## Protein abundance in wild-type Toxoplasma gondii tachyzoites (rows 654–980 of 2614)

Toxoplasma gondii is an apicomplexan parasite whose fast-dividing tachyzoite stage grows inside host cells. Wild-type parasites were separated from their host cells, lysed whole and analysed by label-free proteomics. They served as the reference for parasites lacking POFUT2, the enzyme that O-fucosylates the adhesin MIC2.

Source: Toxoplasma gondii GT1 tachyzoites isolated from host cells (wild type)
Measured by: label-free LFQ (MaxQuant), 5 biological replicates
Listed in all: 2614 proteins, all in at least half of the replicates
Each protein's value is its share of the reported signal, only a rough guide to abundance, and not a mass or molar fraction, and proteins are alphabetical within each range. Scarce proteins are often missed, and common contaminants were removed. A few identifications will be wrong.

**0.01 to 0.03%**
EIF6 – Eukaryotic translation initiation factor 6
HSPA1A – Heat shock 70 kDa protein 1A
PSD1pv – Phosphatidylserine decarboxylase 2 proenzyme
TGGT1_201380 – chorismate synthase
TGGT1_201700 – WD domain, G-beta repeat-containing protein
TGGT1_201800 – Thioredoxin domain-containing protein
TGGT1_202870 – SAP domain-containing protein
TGGT1_203450 – DUF3228 domain-containing protein
TGGT1_203600 – Transmembrane protein
TGGT1_203780 – Uncharacterized protein
TGGT1_203980 – Uncharacterized protein
TGGT1_203990 – Rhoptry protein ROP12
TGGT1_204100 – eIF2 kinase IF2K-C
TGGT1_204160 – Eukaryotic translation initiation factor 2A
TGGT1_205180 – RNA recognition motif-containing protein
TGGT1_205220 – Putative U5 snRNP-associated subunit
TGGT1_205350 – Elongation of fatty acids protein
TGGT1_205380 – fructose-bisphosphatase
TGGT1_205580 – Nuclear factor NF4
TGGT1_206670 – RRM domain-containing protein
TGGT1_206690 – Glideosome-associated protein with multiple-membrane spans GAPM2B
TGGT1_207240 – Ubiquitin-like domain-containing protein
TGGT1_207370 – Uncharacterized protein
TGGT1_208530 – Nicotinate phosphoribosyltransferase
TGGT1_208560 – Carrier superfamily protein
TGGT1_208590 – V-type proton ATPase subunit H
TGGT1_208790 – Putative MC family transporter
TGGT1_208830 – Uncharacterized protein
TGGT1_209210 – K Homology domain-containing protein
TGGT1_209720 – TMEM205-like domain-containing protein
TGGT1_209800 – Formate/nitrite transporter protein
TGGT1_210370 – RNA helicase-1
TGGT1_211020 – RNA recognition motif-containing protein
TGGT1_211690 – AAA family protein
TGGT1_211710 – TB2/DP1, HVA22 family protein
TGGT1_212260 – Sjogren's syndrome/scleroderma autoantigen 1 (Autoantigen p27) protein
TGGT1_212820 – Ubiquitin family protein
TGGT1_213030 – Clathrin light chain
TGGT1_213050 – Uncharacterized protein
TGGT1_213410 – Sm protein F
TGGT1_213800 – EF-hand domain-containing protein
TGGT1_213870 – ubiquitinyl hydrolase 1
TGGT1_213900 – Regulator of chromosome condensation RCC1
TGGT1_214090 – Signal peptidase
TGGT1_214220 – Uncharacterized protein
TGGT1_214260 – Putative alpha-glucan water dikinase 1
TGGT1_214440 – holo-[acyl-carrier-protein] synthase
TGGT1_214575 – Uncharacterized protein
TGGT1_214930 – ATPTG10-like domain-containing protein
TGGT1_215350 – Uncharacterized protein
TGGT1_215775 – Rhoptry protein ROP8
TGGT1_215910 – Bacterial alpha-2-macroglobulin MG10 domain-containing protein
TGGT1_216730 – MCM2/3/5 family protein
TGGT1_217530 – Transmembrane protein
TGGT1_217570 – Ribosomal protein RPS27
TGGT1_218540 – Putative peptidase S15
TGGT1_218760 – Putative SNAP protein (Soluble N-ethylmaleimide-sensitive factor Attachment Protein)
TGGT1_218920 – Proteasome subunit beta
TGGT1_218940 – Uncharacterized protein
TGGT1_219270 – Multi-pass transmembrane protein
TGGT1_219590 – RuvB-like helicase
TGGT1_219630 – NADPH--hemoprotein reductase
TGGT1_219700 – DNA helicase
TGGT1_219710 – Uncharacterized protein
TGGT1_220500 – UBX domain-containing protein
TGGT1_220860 – RNA helicase
TGGT1_221180 – Transmembrane protein
TGGT1_221510 – Uncharacterized protein
TGGT1_221522 – Coatomer subunit delta
TGGT1_221870 – Uncharacterized protein
TGGT1_221950 – Putative splicesome-associated protein
TGGT1_222020 – Phosphoglycerate kinase
TGGT1_222160 – Aldehyde dehydrogenase
TGGT1_222170 – Dense-granule antigen DG32
TGGT1_222380 – Importin-beta N-terminal domain-containing protein
TGGT1_222952 – Phosphohistidine phosphatase
TGGT1_223070 – Uncharacterized protein
TGGT1_223540 – Importin-beta N-terminal domain-containing protein
TGGT1_224460 – Putative aminopeptidase n
TGGT1_224890 – AMP-binding enzyme
TGGT1_225060 – protein-disulfide reductase
TGGT1_225150 – Transmembrane protein
TGGT1_225160 – Transmembrane protein
TGGT1_225310 – Putative ARF1-directed GTPase-activating protein
TGGT1_225540 – Uncharacterized protein
TGGT1_225690 – Uncharacterized protein
TGGT1_225730 – Putative membrane protein
TGGT1_226000 – Putative ATP synthase
TGGT1_227030 – Immune mapped protein 2 N-terminal domain-containing protein
TGGT1_227910 – Uncharacterized protein
TGGT1_227970 – Histone family DNA-binding protein
TGGT1_228120 – RFTS domain-containing protein
TGGT1_228360 – peptidylprolyl isomerase
TGGT1_228490 – P21-carboxy-terminal region-binding protein
TGGT1_229030 – Signal peptidase complex subunit 2
TGGT1_229650 – ubiquitinyl hydrolase 1
TGGT1_230180 – Uncharacterized protein
TGGT1_230350 – EF-hand domain-containing protein
TGGT1_230850 – Uncharacterized protein
TGGT1_231080 – Ribosomal protein RPL38
TGGT1_231160 – Uncharacterized protein
TGGT1_231190 – ATPase ASNA1 homolog
TGGT1_231210 – Sarcalumenin/eps15 family protein
TGGT1_231920 – Oxidoreductase, short chain dehydrogenase/reductase family protein
TGGT1_232030 – Uncharacterized protein
TGGT1_232830 – V-type proton ATPase subunit a
TGGT1_233230 – RNA-binding protein 8A family protein
TGGT1_233350 – Nuclear transport factor 2
TGGT1_233450 – SAG-related sequence SRS29A
TGGT1_233500 – Triosephosphate isomerase
TGGT1_234420 – ATPase, AAA family protein
TGGT1_235340 – Uncharacterized protein
TGGT1_235450 – Ubiquitin-conjugating enzyme subfamily protein
TGGT1_235700 – Sedoheptulose-1,7-bisphosphatase
TGGT1_236910 – Putative U2 snRNP auxiliary factor
TGGT1_236950 – Uncharacterized protein
TGGT1_237140 – pyridoxal 5'-phosphate synthase (glutamine hydrolyzing)
TGGT1_237180 – Uncharacterized protein
TGGT1_237250 – GOLD domain-containing protein
TGGT1_238070 – Glutaredoxin domain-containing protein
TGGT1_238100 – Transmembrane protein
TGGT1_239752 – N-acetylgalactosaminide beta-1,3-galactosyltransferase
TGGT1_239890 – SCP family extracellular subfamily protein
TGGT1_240280 – S1/P1nuclease
TGGT1_240860 – Acyltransferase domain-containing protein
TGGT1_240890 – Probable ATP-dependent 6-phosphofructokinase
TGGT1_240980 – Uncharacterized protein
TGGT1_241170 – K Homology domain-containing protein
TGGT1_243250 – Myosin H
TGGT1_243460 – Uncharacterized protein
TGGT1_243540 – WD domain, G-beta repeat-containing protein
TGGT1_243580 – Putative Hit family protein involved in cell-cycle regulation
TGGT1_243910 – Cof family hydrolase subfamily protein
TGGT1_244280 – Uncharacterized protein
TGGT1_244460 – Uncharacterized protein
TGGT1_244650 – Putative eukaryotic initiation factor-5
TGGT1_244690 – Uncharacterized protein
TGGT1_245490 – Microneme protein MIC8
TGGT1_245620 – Ribosomal-ubiquitin protein RPS27A
TGGT1_245670 – Pyruvate dehydrogenase E1 component subunit alpha
TGGT1_246500 – Surp module domain-containing protein
TGGT1_246560 – V-type proton ATPase subunit G
TGGT1_246920 – Glutathione reductase
TGGT1_247450 – C3H1-type domain-containing protein
TGGT1_247760 – AMP-binding enzyme domain-containing protein
TGGT1_247770 – Transmembrane protein
TGGT1_248460 – Putative ubiquitin
TGGT1_248880 – GTPase RAB7
TGGT1_249030 – Endonuclease/exonuclease/phosphatase family protein
TGGT1_249530 – Putative exportin 1
TGGT1_250830 – SAC3/GANP family protein
TGGT1_252430 – START-2 domain protein
TGGT1_252630 – Uncharacterized protein
TGGT1_253370 – Transmembrane protein
TGGT1_253440 – non-specific serine/threonine protein kinase
TGGT1_253730 – Importin-beta N-terminal domain-containing protein
TGGT1_254120 – Autophagy-related protein
TGGT1_254390 – CRAL/TRIO domain-containing protein
TGGT1_254470 – Transmembrane protein
TGGT1_254520 – Mediator complex subunit MED11
TGGT1_254690 – Phospholipase/carboxylesterase
TGGT1_254880 – Alpha-galactosidase
TGGT1_257490 – Prefoldin subunit 3
TGGT1_257740 – UMP-CMP kinase
TGGT1_258060 – Putative myosin heavy chain
TGGT1_258070 – Signal recognition particle subunit SRP68
TGGT1_258170 – Uncharacterized protein
TGGT1_258210 – DNA-directed RNA polymerase subunit beta
TGGT1_258740 – Eukaryotic translation initiation factor 2A
TGGT1_258870B – Transmembrane protein
TGGT1_259260 – Membrane protein FtsH1
TGGT1_259630 – Uncharacterized protein
TGGT1_259660 – orotate phosphoribosyltransferase
TGGT1_259710 – Protein kinase
TGGT1_260240 – poly(A)-specific ribonuclease
TGGT1_260600 – Pumilio-family RNA binding repeat-containing protein
TGGT1_260630 – DnaJ family Sec63 protein
TGGT1_260820 – IMC sub-compartment protein ISP1
TGGT1_261240 – Histone H3
TGGT1_261440 – ARM repeats containing protein
TGGT1_261460 – FACT complex subunit SSRP1
TGGT1_261600 – Creatinase domain-containing protein
TGGT1_261710 – Ankyrin repeat-containing protein
TGGT1_261750 – Rhoptry neck protein RON10
TGGT1_262720 – Eukaryotic translation initiation factor 4C
TGGT1_263080 – Uncharacterized protein
TGGT1_263580 – Bromodomain-containing protein
TGGT1_263730 – Glycerol-3-phosphate dehydrogenase
TGGT1_263810 – Uncharacterized protein
TGGT1_264040 – Uncharacterized protein
TGGT1_264440 – Signal recognition particle receptor subunit beta
TGGT1_264830 – Transportin-3
TGGT1_265310 – Putative heat shock protein 40
TGGT1_265520 – Uncharacterized protein
TGGT1_266760 – isocitrate dehydrogenase (NADP(+))
TGGT1_266970 – Ubiquitin-like domain-containing protein
TGGT1_267140 – SAG-related sequence SRS38B
TGGT1_267350 – Small nuclear ribonucleoprotein Sm D1
TGGT1_267430 – DnaJ domain-containing protein
TGGT1_267500 – Stripes inner membrane complex protein
TGGT1_267810 – Rab 5
TGGT1_268370 – Non-specific serine/threonine protein kinase
TGGT1_268570 – Zinc finger (CCCH type) motif-containing protein
TGGT1_269250 – Mov34/MPN/PAD-1 family protein
TGGT1_269650 – FFD and TFG box motifs protein
TGGT1_269840 – Proteasome regulatory subunit
TGGT1_269885B – Rhoptry metalloprotease toxolysin TLN1
TGGT1_270550 – glutamate-5-semialdehyde dehydrogenase
TGGT1_270830 – Small nuclear ribonucleoprotein Sm D2
TGGT1_271440 – NPL4 family protein
TGGT1_271888 – Putative 3-ketoacyl-CoA reductase
TGGT1_271930 – Inner membrane complex protein 20
TGGT1_272290 – Pyruvate dehydrogenase complex subunit PD-HE1Beta
TGGT1_272660 – Inhibitor of cysteine protease 2
TGGT1_273120 – SAG-related sequence SRS30C
TGGT1_273130 – SAG-related sequence SRS30A
TGGT1_273905 – Hsp70-binding protein 1
TGGT1_273930 – DNA topoisomerase domain-containing protein
TGGT1_275480 – Myb family DNA-binding domain-containing protein
TGGT1_275860 – Dense granule protein GRA12
TGGT1_276170 – Phosphatidylinositol 3-and 4-kinase
TGGT1_276930 – Immune mapped protein 2 N-terminal domain-containing protein
TGGT1_277000 – Putative transport protein Sec24
TGGT1_277720 – GDA1/CD39 (Nucleoside phosphatase) family protein
TGGT1_277760 – Putative adenylosuccinate lyase
TGGT1_278530 – Putative multiprotein bridging factor type 1 family transcriptional co-activator
TGGT1_279400 – Putative glutaredoxin
TGGT1_279450 – Adenylosuccinate synthetase
TGGT1_280490 – RING-type E3 ubiquitin transferase
TGGT1_280560 – Selenide, water dikinase
TGGT1_282180 – Uncharacterized protein
TGGT1_283510 – IMC-associated protein 1
TGGT1_284190 – pyruvate carboxylase
TGGT1_284780 – Integral membrane bound transporter domain-containing protein
TGGT1_285180 – S1/P1 nuclease
TGGT1_285510 – CHCH domain-containing protein
TGGT1_286090 – Putative translation initiation factor SUI1
TGGT1_286530 – Transmembrane protein
TGGT1_286720 – Heat shock protein HSP28
TGGT1_286750 – MA3 domain-containing protein
TGGT1_286920 – SWIRM domain-containing protein
TGGT1_288860 – RuvB-like helicase
TGGT1_289380 – Transmembrane protein
TGGT1_289580 – Strictosidine synthase subfamily protein
TGGT1_290730 – CS domain-containing protein
TGGT1_290840 – Serine protease
TGGT1_291140 – CCR4-Not complex component, Not1 protein
TGGT1_291330 – RNA recognition motif-containing protein
TGGT1_291950 – RNA recognition motif-containing protein
TGGT1_292020 – GCC2 and GCC3 domain-containing protein
TGGT1_292120 – Membrane occupation and recognition nexus protein MORN2
TGGT1_293360 – Uncharacterized protein
TGGT1_293430 – Transmembrane protein
TGGT1_293440 – Transmembrane protein
TGGT1_293470 – Immune mapped protein 2 N-terminal domain-containing protein
TGGT1_293510 – Poly(ADP-ribose) polymerase and DNA-Ligase Zn-finger region domain-containing protein
TGGT1_293570 – Translocation protein SEC62
TGGT1_293580 – Prefoldin subunit protein
TGGT1_293630 – C2H2-type domain-containing protein
TGGT1_293670 – Transcription elongation factor A TFIIS
TGGT1_293770 – Chitinase-like protein CLP1
TGGT1_295040 – HEAT repeat-containing protein
TGGT1_297720 – Trehalose-phosphatase
TGGT1_297960B – Rhoptry neck protein RON6
TGGT1_297970 – aspartyl aminopeptidase
TGGT1_298020 – RNA helicase
TGGT1_299070 – pyruvate kinase
TGGT1_304740 – non-specific serine/threonine protein kinase
TGGT1_304760 – RNA recognition motif-containing protein
TGGT1_304990 – Guanylate-binding protein, N-terminal domain-containing protein
TGGT1_305820 – SGS domain-containing protein
TGGT1_305980 – Pyruvate dehydrogenase complex subunit PDH-E3I
TGGT1_306030 – Glutathione s-transferase, n-terminal domain containing protein
TGGT1_306390 – Uncharacterized protein
TGGT1_306400 – C3H1-type domain-containing protein
TGGT1_306650 – DUF6827 domain-containing protein
TGGT1_306660 – RNA pseudouridine synthase superfamily protein
TGGT1_306930 – proteasome endopeptidase complex
TGGT1_306970 – dTMP kinase
TGGT1_307810 – Uncharacterized protein
TGGT1_307850 – 6-phosphogluconate dehydrogenase, decarboxylating
TGGT1_308810B – Rhoptry neck protein RON9
TGGT1_308890 – Transcription elongation factor SPT6
TGGT1_308920 – Splicing factor U2AF protein
TGGT1_309560 – Nmda receptor glutamate-binding chain
TGGT1_309740 – Small nuclear ribonucleoprotein Sm D3
TGGT1_309760 – Uncharacterized protein
TGGT1_310000 – Putative membrane protein
TGGT1_310040 – Putative ubiquitin conjugating enzyme E2
TGGT1_310050 – RNA recognition motif-containing protein
TGGT1_310470 – Cytochrome c oxidase polypeptide II
TGGT1_310950 – AP2 domain transcription factor AP2XI-3
TGGT1_311030 – HEAT repeat-containing protein 1
TGGT1_311360 – cGMP-dependent protein kinase
TGGT1_311870 – WD domain, G-beta repeat-containing protein
TGGT1_311890 – Uncharacterized protein
TGGT1_312200 – Serine/threonine-protein phosphatase T
TGGT1_312420 – Uncharacterized protein
TGGT1_312480 – uracil phosphoribosyltransferase
TGGT1_312530 – Splicing factor, CC1 family protein
TGGT1_313100 – signal-recognition-particle GTPase
TGGT1_313290 – MORN repeat-containing protein
TGGT1_313370 – Leucine rich repeat protein
TGGT1_313640 – Transmembrane protein
TGGT1_313670 – AP-1 complex subunit gamma
TGGT1_314070 – Uncharacterized protein
TGGT1_314090 – Proteasome beta subunit
TGGT1_314410 – Putative aquarius
TGGT1_315110 – Prefoldin, alpha subunit protein
TGGT1_315220 – Rhoptry protein ROP14
TGGT1_315620 – V-type proton ATPase subunit C
TGGT1_316250 – Uncharacterized protein
TGGT1_316330 – Superoxide dismutase [Fe]
TGGT1_316340 – Inner membrane complex protein 22
TGGT1_318510 – Vesicle-fusing ATPase
TGGT1_318580 – Glucosephosphate-mutase GPM2
TGGT1_318710 – ATP-binding cassette sub-family F member 1
TGGT1_319350 – SAG-related sequence SRS17B
TGGT1_319530 – Splicing factor SF2
TGGT1_319730 – YOU2 family C2C2 zinc finger protein
TGGT1_320180 – SAG-related sequence SRS16C
TGGT1_320740 – Transmembrane protein
TGGT1_321420 – Kelch repeat-containing protein
TGGT1_321520 – CS domain-containing protein
TGGT1_321650 – Protein kinase domain-containing protein
TGGT1_408800 – NTPase
TGGT1_408820 – NTPase